== rnf40 (E3 ubiquitin protein ligase) in Danio rerio ==

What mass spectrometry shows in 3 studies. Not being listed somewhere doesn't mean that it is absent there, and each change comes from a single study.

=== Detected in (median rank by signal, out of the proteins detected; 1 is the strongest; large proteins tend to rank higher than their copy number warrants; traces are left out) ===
* liver [no. 3100 of 5200 (1 study)]
* larva [no. 4200 of 6000 (1 study)]
* PAC2 cells [no. 4400 of 6400 (1 study)]

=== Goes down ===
* day 28 (late stationary phase) vs day 4 (early exponential phase), in zebrafish PAC2 embryonic cell line cultured cells: 1.7-fold (n=3)